Title: ORT1 Mitochondrial ornithine transporter 1, Saccharomyces cerevisiae [Q12375]

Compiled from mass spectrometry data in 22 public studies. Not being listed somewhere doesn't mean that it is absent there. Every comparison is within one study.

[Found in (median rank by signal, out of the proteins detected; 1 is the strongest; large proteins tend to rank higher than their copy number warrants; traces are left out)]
* cultured cells  no. 2100 of 3800 (18 studies, middle half 1800 to 2400)

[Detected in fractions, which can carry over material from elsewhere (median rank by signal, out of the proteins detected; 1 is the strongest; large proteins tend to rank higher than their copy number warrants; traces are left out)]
* cultured cells, 3,000 g pellet  no. 880 of 3900 (1 study)
* cultured cells, mitochondria  no. 850 of 3500 (2 studies, 840 to 870)
* cultured cells, 1,000 g pellet  no. 1100 of 3900 (1 study)

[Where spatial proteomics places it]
* mitochondrion  yeast cells

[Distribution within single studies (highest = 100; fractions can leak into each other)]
* fractions of cultured cells: 3,000 g pellet 100, 1,000 g pellet 69, 6,000 g pellet 27

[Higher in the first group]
* pho81 deletion vs wild type, both under phosphate starvation, in Saccharomyces cerevisiae W303-derived yeast cells: 1.5x (n=3)
* atg13 pho81 double deletion vs wild type, both under phosphate starvation, in Saccharomyces cerevisiae W303-derived yeast cells: 1.6x (n=3)

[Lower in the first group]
* ups1Δ vs wild type, in Saccharomyces cerevisiae cells grown in synthetic complete glucose medium: 2.1x (n=4)
* spe1 deletion vs wild type, both under 6 h nitrogen starvation, in Saccharomyces cerevisiae BY4741 yeast cells: 1.7x (n=4)

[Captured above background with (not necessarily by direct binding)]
* Mcm4-GFP pull-down vs untagged control, both untreated, in GFP-trap pull-downs from Saccharomyces cerevisiae W303 cells: 2.7x (n=4)
* intermembrane space APEX vs no APEX, wild type, in streptavidin pull-downs of biotinylated proteins from isolated mitochondria of Saccharomyces cerevisiae: 2.8x (n=4)